## Acr (Acrosin), Rattus norvegicus

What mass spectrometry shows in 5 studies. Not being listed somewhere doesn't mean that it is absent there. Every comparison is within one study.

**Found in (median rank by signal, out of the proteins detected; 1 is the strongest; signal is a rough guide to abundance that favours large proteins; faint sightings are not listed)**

- testis; no. 1100 of 2900 (3 studies, 980 to 1700)
- spermatids; no. 1400 of 4200 (1 study)
- spermatocytes; no. 1700 of 4300 (1 study)

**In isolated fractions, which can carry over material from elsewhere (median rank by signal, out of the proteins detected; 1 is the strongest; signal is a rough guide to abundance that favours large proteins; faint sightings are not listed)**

- spermatids, manchette; no. 300 of 1700 (1 study)

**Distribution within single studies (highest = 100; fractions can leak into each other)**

- testis 100

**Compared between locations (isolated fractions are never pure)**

- Rattus norvegicus | testis vs liver, both fresh frozen | quantified only in testis frozen (n=4)
- Rattus norvegicus | testis vs kidney | quantified only in testis (n=4)